## I79_006047 Inorganic pyrophosphatase in Cricetulus griseus [G3H6S8]

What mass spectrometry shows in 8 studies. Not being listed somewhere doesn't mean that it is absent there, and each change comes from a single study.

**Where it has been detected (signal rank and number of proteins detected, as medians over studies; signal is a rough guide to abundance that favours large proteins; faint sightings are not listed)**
CHO-K1 cells: #240 of 3700 (4 studies, 180 to 270)
V79 cells: #220 of 2200 (1 study)
CHO-K1GS cells: #640 of 4700 (1 study)
CHO cells: #600 of 1100 (1 study)

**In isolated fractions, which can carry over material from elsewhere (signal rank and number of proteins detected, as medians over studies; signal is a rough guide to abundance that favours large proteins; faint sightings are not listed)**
CHO cells, culture medium: #180 of 1400 (1 study)
CHO cells, subcellular fractions pooled: #560 of 4600 (1 study)